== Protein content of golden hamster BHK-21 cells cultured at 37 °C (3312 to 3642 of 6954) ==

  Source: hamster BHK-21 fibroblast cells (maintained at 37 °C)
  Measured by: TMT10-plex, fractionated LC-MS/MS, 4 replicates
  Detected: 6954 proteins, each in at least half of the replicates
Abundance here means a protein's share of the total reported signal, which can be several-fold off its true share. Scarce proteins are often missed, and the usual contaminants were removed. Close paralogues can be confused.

  Dgcr8 Microprocessor complex subunit DGCR8 isoform X1 [54 ppm]
  Adpgk ADP-dependent glucokinase isoform X2 [54 ppm]
  Mrm3 rRNA methyltransferase 3 mitochondrial [54 ppm]
  Ube2d1 E2 ubiquitin-conjugating enzyme [54 ppm]
  Timm17b Mitochondrial import inner membrane translocase subunit TIM17 [54 ppm]
  Cdh11 Cadherin-11 [54 ppm]
  Ldah Lipid droplet-associated hydrolase [54 ppm]
  Mrps6 Small ribosomal subunit protein bS6m [54 ppm]
  Nt5c2 Cytosolic purine 5'-nucleotidase [54 ppm]
  Gmpr2 GMP reductase [54 ppm]
  Snx8 Sorting nexin-8 isoform X1 [54 ppm]
  Ndufa12 NADH dehydrogenase [ubiquinone] 1 alpha subcomplex subunit 12 [54 ppm]
  Kif3b Kinesin-like protein [54 ppm]
  Fnta Protein farnesyltransferase/geranylgeranyltransferase type-1 subunit alpha [54 ppm]
  Ythdf3 YTH domain-containing family protein [54 ppm]
  Ppl Periplakin [54 ppm]
  Vps4a vesicle-fusing ATPase [54 ppm]
  Ctbp1 C-terminal-binding protein 1 [53 ppm]
  Stk39 non-specific serine/threonine protein kinase [53 ppm]
  Ltv1 Protein LTV1 homolog [53 ppm]
  Tma7 Translation machinery-associated protein 7 [53 ppm]
  Snx17 Sorting nexin-17 [53 ppm]
  Eml2 Echinoderm microtubule-associated protein-like 2 isoform X3 [53 ppm]
  Rbm15b RNA-binding protein 15B [53 ppm]
  Tgfbr2 TGF-beta receptor type-2 [53 ppm]
  Yeats4 YEATS domain-containing protein 4 [53 ppm]
  Plek2 Pleckstrin-2 [53 ppm]
  Sdf2l1 Stromal cell-derived factor 2-like protein 1 [53 ppm]
  Nucks1 nuclear ubiquitous casein and cyclin-dependent kinase substrate 1 [53 ppm]
  Gk glycerol kinase [53 ppm]
  Ric8a Synembryn [53 ppm]
  Prkaca cAMP-dependent protein kinase catalytic subunit alpha [53 ppm]
  Mark2 non-specific serine/threonine protein kinase [53 ppm]
  LOC101826061 Poliovirus receptor homolog [53 ppm]
  Map1lc3a Microtubule-associated proteins 1A/1B light chain 3A [53 ppm]
  Mospd2 Motile sperm domain-containing protein 2 [53 ppm]
  Gnb2 Guanine nucleotide-binding protein G(I)/G(S)/G(T) subunit beta-2 [53 ppm]
  Nosip Nitric oxide synthase-interacting protein [53 ppm]
  Rprd2 Regulation of nuclear pre-mRNA domain-containing protein 2 isoform X1 [53 ppm]
  Prkab1 5'-AMP-activated protein kinase subunit beta-1 [52 ppm]
  Myo19 Unconventional myosin-XIX [52 ppm]
  Nemp1 Nuclear envelope integral membrane protein 1 isoform X2 [52 ppm]
  LOC101834703 Lysine-specific demethylase 2A [52 ppm]
  Toe1 Target of EGR1 protein 1 [52 ppm]
  Rab24 Ras-related protein Rab-24 [52 ppm]
  Rap2b Ras-related protein Rap-2 [52 ppm]
  LOC101833051 Fumarylacetoacetate hydrolase domain-containing protein 2A [52 ppm]
  Mta3 Metastasis-associated protein MTA3 [52 ppm]
  Golph3 Golgi phosphoprotein 3 isoform X1 [52 ppm]
  LOC101838805 Myomegalin isoform X9 [52 ppm]
  Acp6 acid phosphatase [52 ppm]
  Spint2 Kunitz-type protease inhibitor 2 [52 ppm]
  Coro2b Coronin [52 ppm]
  Ikbkg NF-kappa-B essential modulator [52 ppm]
  Tars2 threonine--tRNA ligase [52 ppm]
  Wac WW domain-containing adapter protein with coiled-coil isoform X1 [52 ppm]
  Scamp4 Secretory carrier-associated membrane protein [52 ppm]
  Commd3 COMM domain-containing protein 3 [52 ppm]
  LOC106022802 Unconventional myosin-Ic [52 ppm]
  Cln5 Bis(monoacylglycero)phosphate synthase CLN5 [52 ppm]
  Malsu1 Mitochondrial assembly of ribosomal large subunit protein 1 [52 ppm]
  LOC101840967 phosphoinositide 5-phosphatase [52 ppm]
  Lrch3 Leucine-rich repeat and calponin homology domain-containing protein 3 isoform X5 [52 ppm]
  Kifap3 Kinesin-associated protein 3 isoform X2 [52 ppm]
  Rrp7a Ribosomal RNA-processing protein 7 homolog A [52 ppm]
  Vps28 Vacuolar protein sorting-associated protein 28 homolog [52 ppm]
  Med24 Mediator of RNA polymerase II transcription subunit 24 [52 ppm]
  Srr L-serine ammonia-lyase [52 ppm]
  Rwdd4 RWD domain-containing protein 4 isoform X3 [51 ppm]
  Ccnd3 G1/S-specific cyclin-D3 isoform X1 [51 ppm]
  Gpat4 Glycerol-3-phosphate acyltransferase 4 [51 ppm]
  Fhl3 Four and a half LIM domains protein 3 [51 ppm]
  Wdr7 WD repeat-containing protein 7 isoform X1 [51 ppm]
  Nr3c1 Glucocorticoid receptor [51 ppm]
  Gpr108 Protein GPR108 [51 ppm]
  LOC101836685 PRKC apoptosis WT1 regulator protein-like [51 ppm]
  Ncapg2 Condensin-2 complex subunit G2 [51 ppm]
  Mrps35 28S ribosomal protein S35 mitochondrial [51 ppm]
  Eogt EGF domain-specific O-linked N-acetylglucosamine transferase [51 ppm]
  Slc17a5 Sialin [51 ppm]
  Tmem168 Transmembrane protein 168 [51 ppm]
  Osgepl1 N(6)-L-threonylcarbamoyladenine synthase [51 ppm]
  Lamtor2 Ragulator complex protein LAMTOR2 isoform X1 [51 ppm]
  Mettl13 Methyltransferase-like protein 13 [51 ppm]
  Preb Prolactin regulatory element-binding protein [51 ppm]
  Tmco1 Calcium load-activated calcium channel [51 ppm]
  Cd36 Platelet glycoprotein 4 [51 ppm]
  Gprin1 G protein-regulated inducer of neurite outgrowth 1 [51 ppm]
  Nudt4 diphosphoinositol-polyphosphate diphosphatase [51 ppm]
  Kirrel Kin of IRRE-like protein 1 isoform X3 [51 ppm]
  Dda1 DET1- and DDB1-associated protein 1 [51 ppm]
  LOC101823829 Peptidyl-cysteine S-nitrosylase GAPDH [51 ppm]
  Coq5 2-methoxy-6-polyprenyl-1 4-benzoquinol methylase mitochondrial [51 ppm]
  Oard1 O-acetyl-ADP-ribose deacetylase 1 [51 ppm]
  LOC101838226 Craniofacial development protein 1 [51 ppm]
  Tor1a Torsin [51 ppm]
  Acap2 Arf-GAP with coiled-coil ANK repeat and PH domain-containing protein [51 ppm]
  Slc6a6 Transporter [51 ppm]
  Mrpl57 Ribosomal protein 63 mitochondrial [51 ppm]
  Gtf3c5 General transcription factor 3C polypeptide 5 isoform X2 [51 ppm]
  Rbfox2 RNA binding protein fox-1 homolog [51 ppm]
  LOC101841925 DNA-directed RNA polymerases I and III subunit RPAC2 [51 ppm]
  Dhrs1 Dehydrogenase/reductase SDR family member 1 [51 ppm]
  Fhl1 Four and a half LIM domains protein 1 isoform X4 [51 ppm]
  Gnl3l Guanine nucleotide-binding protein-like 3-like protein [51 ppm]
  LOC101844701 Pregnancy zone protein-like [51 ppm]
  Sept8 Septin [50 ppm]
  Cotl1 Coactosin-like protein [50 ppm]
  Echdc1 Ethylmalonyl-CoA decarboxylase [50 ppm]
  Apob Apolipoprotein B-100 [50 ppm]
  Pggt1b Geranylgeranyl transferase type-1 subunit beta [50 ppm]
  SCD1 stearoyl-CoA 9-desaturase [50 ppm]
  Tmem9b Transmembrane protein 9B isoform X1 [50 ppm]
  Robo1 Roundabout homolog 1 [50 ppm]
  LOC110342531 Dynamin-2-like [50 ppm]
  Morc2 MORC family CW-type zinc finger protein 2 [50 ppm]
  Gpr107 Protein GPR107 isoform X2 [50 ppm]
  Steap2 metalloreductase STEAP2 [50 ppm]
  Xpr1 Solute carrier family 53 member 1 [50 ppm]
  LOC101835749 Tubulin gamma-1 chain [50 ppm]
  Stard3 StAR-related lipid transfer protein 3 [50 ppm]
  Erbin Erbin isoform X7 [50 ppm]
  Dpm1 Dolichol-phosphate mannosyltransferase subunit 1 [50 ppm]
  Eml3 Echinoderm microtubule-associated protein-like 3 [50 ppm]
  Mios WD repeat-containing protein mio [50 ppm]
  Pdk2 Protein-serine/threonine kinase [50 ppm]
  Lgals3bp Galectin-3-binding protein [50 ppm]
  LOC101823805 Translational activator of cytochrome c oxidase 1 isoform X2 [50 ppm]
  Nudt19 Acyl-coenzyme A diphosphatase NUDT19 [50 ppm]
  Ubqln2 Ubiquilin-2 [50 ppm]
  Lamtor3 Ragulator complex protein LAMTOR3 [50 ppm]
  Lactb2 Endoribonuclease LACTB2 [50 ppm]
  Mgrn1 E3 ubiquitin-protein ligase [50 ppm]
  Osgep N(6)-L-threonylcarbamoyladenine synthase [50 ppm]
  Trim56 RING-type E3 ubiquitin transferase [50 ppm]
  Tmed1 Transmembrane emp24 domain-containing protein 1 [49 ppm]
  Trappc12 Trafficking protein particle complex subunit 12 [49 ppm]
  Ccz1 Vacuolar fusion protein CCZ1 homolog [49 ppm]
  Cep85 Centrosomal protein of 85 kDa isoform X1 [49 ppm]
  Papd5 Non-canonical poly(A) RNA polymerase PAPD5 isoform X2 [49 ppm]
  Psmd9 26S proteasome non-ATPase regulatory subunit 9 [49 ppm]
  Rb1 Retinoblastoma-associated protein [49 ppm]
  Trim16 Tripartite motif-containing protein 16 [49 ppm]
  Ero1b ERO1-like protein beta isoform X2 [49 ppm]
  Map1lc3b Microtubule-associated proteins 1A/1B light chain 3B [49 ppm]
  Faah fatty acid amide hydrolase [49 ppm]
  Ppil3 Peptidyl-prolyl cis-trans isomerase [49 ppm]
  Ghdc GH3 domain-containing protein [49 ppm]
  Gpkow G-patch domain and KOW motifs-containing protein [49 ppm]
  Ttc1 Tetratricopeptide repeat protein 1 [49 ppm]
  Mrpl21 Large ribosomal subunit protein bL21m [49 ppm]
  LOC101843673 Mitochondrial chaperone BCS1 [49 ppm]
  Ddx20 RNA helicase [49 ppm]
  Ndufb6 NADH dehydrogenase [ubiquinone] 1 beta subcomplex subunit 6 [49 ppm]
  Uba5 Ubiquitin-like modifier-activating enzyme 5 [49 ppm]
  Stk38 Serine/threonine-protein kinase 38 [49 ppm]
  Nxn Nucleoredoxin [49 ppm]
  Nt5c 5'(3')-deoxyribonucleotidase cytosolic type [49 ppm]
  LOC101830689 Pre-mRNA-splicing factor ISY1 homolog [49 ppm]
  Otud6b ubiquitinyl hydrolase 1 [49 ppm]
  Zwilch Protein zwilch [49 ppm]
  Fbxo7 F-box only protein 7 isoform X1 [49 ppm]
  Inpp1 inositol-1 4-bisphosphate 1-phosphatase [49 ppm]
  Asf1a Histone chaperone ASF1A [49 ppm]
  Col12a1 Collagen alpha-1(XII) chain isoform X1 [49 ppm]
  Rbm7 RNA-binding protein 7 [49 ppm]
  Slc25a19 Mitochondrial thiamine pyrophosphate carrier [49 ppm]
  Npm3 Nucleoplasmin-3 [49 ppm]
  Mrpl55 39S ribosomal protein L55 mitochondrial [49 ppm]
  Med14 Mediator of RNA polymerase II transcription subunit 14 [49 ppm]
  Bmp5 Bone morphogenetic protein 5 [49 ppm]
  Ctsc Dipeptidyl peptidase 1 [49 ppm]
  Daam1 Disheveled-associated activator of morphogenesis 1 [49 ppm]
  Mrpl50 Large ribosomal subunit protein mL50 [49 ppm]
  Ccs Superoxide dismutase [49 ppm]
  Cars2 cysteine--tRNA ligase [48 ppm]
  Upf3b Regulator of nonsense transcripts 3B isoform X2 [48 ppm]
  Kif3a Kinesin-like protein [48 ppm]
  Mphosph6 M-phase phosphoprotein 6 [48 ppm]
  Itfg1 T-cell immunomodulatory protein [48 ppm]
  Terf2 Telomeric repeat-binding factor [48 ppm]
  Med13 Mediator of RNA polymerase II transcription subunit 13 [48 ppm]
  Mrpl20 39S ribosomal protein L20 mitochondrial [48 ppm]
  MLH1 Mismatch repair protein [48 ppm]
  LOC101840863 Interferon-induced transmembrane protein 3 isoform X1 [48 ppm]
  Hid1 Protein HID1 isoform X2 [48 ppm]
  CUNH5orf15 Keratinocyte-associated transmembrane protein 2 [48 ppm]
  Galk2 N-acetylgalactosamine kinase isoform X4 [48 ppm]
  Dlgap4 Disks large-associated protein 4 isoform X4 [48 ppm]
  Pithd1 PITH domain-containing protein 1 [48 ppm]
  Stam2 Signal transducing adapter molecule 2 isoform X1 [48 ppm]
  LOC106022746 Armadillo repeat-containing protein 8 [48 ppm]
  Bud31 Protein BUD31 homolog [48 ppm]
  LOC106022772 Carnitine O-palmitoyltransferase 1 liver isoform [48 ppm]
  Tsc1 Hamartin isoform X2 [48 ppm]
  CUNH12orf29 RNA ligase 1 [48 ppm]
  Sync Syncoilin [48 ppm]
  Cd38 ADP-ribosyl cyclase/cyclic ADP-ribose hydrolase 1 [48 ppm]
  Syngr2 Synaptogyrin [48 ppm]
  Vav2 Guanine nucleotide exchange factor VAV2 isoform X1 [48 ppm]
  Vamp8 Vesicle-associated membrane protein 8 [48 ppm]
  Myo10 Unconventional myosin-X [48 ppm]
  Chaf1a Chromatin assembly factor 1 subunit A [48 ppm]
  Cpped1 Serine/threonine-protein phosphatase CPPED1 [48 ppm]
  Ufc1 Ubiquitin-fold modifier-conjugating enzyme 1 [48 ppm]
  Dbr1 Lariat debranching enzyme [48 ppm]
  Ddhd2 Phospholipase DDHD2 isoform X3 [48 ppm]
  Cfh Complement factor H [48 ppm]
  Arhgap23 Rho GTPase-activating protein 23 isoform X2 [48 ppm]
  Stk17b Serine/threonine-protein kinase 17B [48 ppm]
  LOC106022817 long-chain-fatty-acid--CoA ligase [47 ppm]
  Scaf4 Splicing factor arginine/serine-rich 15 isoform X3 [47 ppm]
  Lyrm7 Complex III assembly factor LYRM7 [47 ppm]
  Knl1 Kinetochore scaffold 1 [47 ppm]
  Wrb Guided entry of tail-anchored proteins factor 1 [47 ppm]
  Twsg1 Twisted gastrulation protein homolog 1 [47 ppm]
  Pogz Pogo transposable element with ZNF domain isoform X1 [47 ppm]
  Pard3 Partitioning defective 3 homolog isoform X4 [47 ppm]
  LOC101823893 von Willebrand factor A domain-containing protein 5A-like [47 ppm]
  Bcas3 Breast carcinoma-amplified sequence 3 isoform X2 [47 ppm]
  Mrpl12 39S ribosomal protein L12 mitochondrial [47 ppm]
  Rreb1 Ras-responsive element-binding protein 1 isoform X2 [47 ppm]
  Utp23 rRNA-processing protein UTP23 homolog [47 ppm]
  Bri3bp BRI3-binding protein [47 ppm]
  Heatr6 HEAT repeat-containing protein 6 [47 ppm]
  Dr1 Protein Dr1 [47 ppm]
  Mecr Enoyl-[acyl-carrier-protein] reductase mitochondrial [47 ppm]
  Dpp8 dipeptidyl-peptidase IV [47 ppm]
  Oxnad1 Oxidoreductase NAD-binding domain-containing protein 1 [47 ppm]
  Lsm7 U6 snRNA-associated Sm-like protein LSm7 isoform X2 [47 ppm]
  Tapt1 Transmembrane anterior posterior transformation protein 1 homolog [47 ppm]
  LOC106022993 Small subunit processome component 20 homolog [47 ppm]
  Slc12a9 Solute carrier family 12 member 9 [47 ppm]
  Mcmbp Mini-chromosome maintenance complex-binding protein [47 ppm]
  Gabpb1 GA-binding protein subunit beta-1 isoform X4 [47 ppm]
  Nedd4l HECT-type E3 ubiquitin transferase [47 ppm]
  Cd82 Tetraspanin [47 ppm]
  Sept5 Septin [47 ppm]
  Timm29 Mitochondrial import inner membrane translocase subunit Tim29 [47 ppm]
  Ift81 Intraflagellar transport protein 81 homolog [47 ppm]
  Mul1 RING-type E3 ubiquitin transferase [47 ppm]
  Agpat4 1-acyl-sn-glycerol-3-phosphate acyltransferase delta [47 ppm]
  Tspan14 Tetraspanin [47 ppm]
  Ccdc127 Coiled-coil domain-containing protein 127 [46 ppm]
  Stx16 Syntaxin-16 isoform X3 [46 ppm]
  Znf330 Zinc finger protein 330 [46 ppm]
  Golga7 Golgin subfamily A member 7 [46 ppm]
  Mylpf Fast skeletal myosin light chain 2 [46 ppm]
  Ttc3 RING-type E3 ubiquitin transferase [46 ppm]
  Pxn Paxillin [46 ppm]
  Mier1 Mesoderm induction early response protein 1 [46 ppm]
  Ndufb7 NADH dehydrogenase [ubiquinone] 1 beta subcomplex subunit 7 [46 ppm]
  Rictor Rapamycin-insensitive companion of mTOR isoform X2 [46 ppm]
  Setd2 [histone H3]-lysine(36) N-trimethyltransferase [46 ppm]
  LOC110339964 pyridoxal kinase [46 ppm]
  B4galt4 Beta-1 4-galactosyltransferase [46 ppm]
  Ergic2 Endoplasmic reticulum-Golgi intermediate compartment protein [46 ppm]
  Rabl3 Rab-like protein 3 [46 ppm]
  Mfn1 Mitofusin-1 [46 ppm]
  Otud7b ubiquitinyl hydrolase 1 [46 ppm]
  Tmem200a Transmembrane protein 200A [46 ppm]
  Sec11c Signal peptidase complex catalytic subunit SEC11 [46 ppm]
  Katnb1 Katanin p80 WD40 repeat-containing subunit B1 [46 ppm]
  Phldb2 Pleckstrin homology-like domain family B member 2 isoform X2 [46 ppm]
  Isca2 Iron-sulfur cluster assembly 2 homolog mitochondrial [46 ppm]
  Jpt1 Hematological and neurological expressed 1 protein [46 ppm]
  Ints11 Integrator complex subunit 11 [46 ppm]
  Mterf3 Transcription termination factor 3 mitochondrial [46 ppm]
  Tmed5 Transmembrane emp24 domain-containing protein 5 [46 ppm]
  Atp6ap2 Renin receptor [46 ppm]
  Arl2bp ADP-ribosylation factor-like protein 2-binding protein [46 ppm]
  Map2k2 Dual specificity mitogen-activated protein kinase kinase 2 [46 ppm]
  LOC101842058 Cytochrome c somatic-like [46 ppm]
  Hltf Helicase-like transcription factor isoform X2 [46 ppm]
  CUNH14orf1 Probable ergosterol biosynthetic protein 28 [46 ppm]
  Jmjd6 Bifunctional arginine demethylase and lysyl-hydroxylase JMJD6 [46 ppm]
  Usp16 Ubiquitin carboxyl-terminal hydrolase 16 [46 ppm]
  Znf598 RING-type E3 ubiquitin transferase [46 ppm]
  Tsen34 tRNA-splicing endonuclease subunit Sen34 [46 ppm]
  Gtpbp1 GTP-binding protein 1 [46 ppm]
  Pik3c2a Phosphatidylinositol 4-phosphate 3-kinase C2 domain-containing subunit alpha [46 ppm]
  Zmynd11 Zinc finger MYND domain-containing protein 11 isoform X6 [45 ppm]
  Ctsz cathepsin X [45 ppm]
  Polr3f DNA-directed RNA polymerase III subunit RPC6 [45 ppm]
  Hdhd5 Haloacid dehalogenase-like hydrolase domain-containing 5 isoform X1 [45 ppm]
  Rab4a Ras-related protein Rab-4 [45 ppm]
  Ppp6r1 Serine/threonine-protein phosphatase 6 regulatory subunit 1 [45 ppm]
  Arpin Arpin [45 ppm]
  Nt5c3a 5'-nucleotidase [45 ppm]
  Hnrnpl Heterogeneous nuclear ribonucleoprotein L isoform X1 [45 ppm]
  Aup1 Lipid droplet-regulating VLDL assembly factor AUP1 [45 ppm]
  Mrpl35 Large ribosomal subunit protein bL35m [45 ppm]
  Htatip2 Oxidoreductase HTATIP2 [45 ppm]
  Wdr35 WD repeat-containing protein 35 [45 ppm]
  Ppp2ca Serine/threonine-protein phosphatase [45 ppm]
  Git1 ARF GTPase-activating protein GIT1 [45 ppm]
  Mybph Myosin-binding protein H isoform X1 [45 ppm]
  Herc4 Probable E3 ubiquitin-protein ligase HERC4 isoform X2 [45 ppm]
  Serinc3 Serine incorporator 3 [45 ppm]
  Dctpp1 dCTP pyrophosphatase 1 [45 ppm]
  Dock6 Dedicator of cytokinesis protein 6 isoform X4 [45 ppm]
  Incenp Inner centromere protein isoform X4 [45 ppm]
  Arfgef1 Brefeldin A-inhibited guanine nucleotide-exchange protein 1 isoform X2 [45 ppm]
  Ggps1 Geranylgeranyl pyrophosphate synthase [45 ppm]
  Pcolce Procollagen C-endopeptidase enhancer 1 [45 ppm]
  Gsk3b Glycogen synthase kinase-3 beta [45 ppm]
  Rbm5 RNA-binding protein 5 isoform X2 [45 ppm]
  Rbm38 RNA-binding protein 38 [45 ppm]
  Pycr3 Pyrroline-5-carboxylate reductase 3 [45 ppm]
  Ttf1 Transcription termination factor 1 isoform X2 [45 ppm]
  Sept3 Septin [45 ppm]
  Gspt1 Eukaryotic peptide chain release factor GTP-binding subunit ERF3A isoform X2 [45 ppm]
  Ascc2 Activating signal cointegrator 1 complex subunit 2 [45 ppm]
  Laptm4a Lysosomal-associated transmembrane protein 4A [45 ppm]
  SCD2 stearoyl-CoA 9-desaturase [45 ppm]
  Bckdhb 3-methyl-2-oxobutanoate dehydrogenase (2-methylpropanoyl-transferring) [45 ppm]
  Sephs1 Selenide water dikinase 1 [45 ppm]
  Fam45a Protein FAM45A isoform X2 [45 ppm]
  Acss2 Propionate--CoA ligase [44 ppm]
  Dynlrb1 Dynein light chain roadblock [44 ppm]
  Pecr Peroxisomal trans-2-enoyl-CoA reductase [44 ppm]
  Rabggtb Geranylgeranyl transferase type-2 subunit beta [44 ppm]
  Atg4b Cysteine protease [44 ppm]
  Xpc DNA repair protein complementing XP-C cells [44 ppm]
  Ttyh2 Protein tweety homolog [44 ppm]
  Rpp30 Ribonuclease P protein subunit p30 [44 ppm]
  Pccb Propionyl-CoA carboxylase beta chain mitochondrial [44 ppm]
  Scyl2 SCY1-like protein 2 [44 ppm]
  Mrps2 28S ribosomal protein S2 mitochondrial [44 ppm]
  Llph Protein LLP homolog [44 ppm]
  Aaas Aladin [44 ppm]